Title: Saccharomyces cerevisiae UMP1, Proteasome maturation factor UMP1

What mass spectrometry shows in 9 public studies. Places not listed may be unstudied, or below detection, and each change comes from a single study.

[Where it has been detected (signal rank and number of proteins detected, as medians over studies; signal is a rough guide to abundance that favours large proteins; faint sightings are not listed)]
  meiotic cells	#1400 of 2600 (1 study)

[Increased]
  tunicamycin (4 h) vs untreated, in wild-type Saccharomyces cerevisiae cells grown in SCD medium: 2.2x (n=4)
  rpn4 deletion vs wild type, both untreated, in wild-type Saccharomyces cerevisiae cells grown in SCD medium: 2.3x (n=4)
  Zeocin vs untreated, in wild-type cells, in whole-cell extract of alpha-factor G1-arrested Saccharomyces cerevisiae cells: 1.3x (n=3)
  37 °C for 60 min vs 25 °C, Hsf1-depleted Msn2/4-deleted cells, in Saccharomyces cerevisiae cells: 3.8x (n=3)
  ndt80 deletion vs wild type, both at 10 h in sporulation medium, in diploid SK1 budding yeast cells: 2.3x (n=3)
  2 h glycerol at 37°C vs glucose, wild type, in Saccharomyces cerevisiae BY4741 cells: 2.6x (n=4)
  atg13 pho81 double deletion vs wild type, both under phosphate starvation, in Saccharomyces cerevisiae W303-derived yeast cells: 1.6x (n=3)
  oleate vs glucose as carbon source, in whole cells of Saccharomyces cerevisiae strain BY4741: 3.4x (n=4)
  prior heat shock vs no heat shock, 1 h glucose starvation, in haploid Saccharomyces cerevisiae cells grown in SCD medium: 3.9x (n=4)
  prior heat shock vs no heat shock, 1 h glucose starvation with antimycin A, in haploid Saccharomyces cerevisiae cells grown in SCD medium: 3.3x (n=4)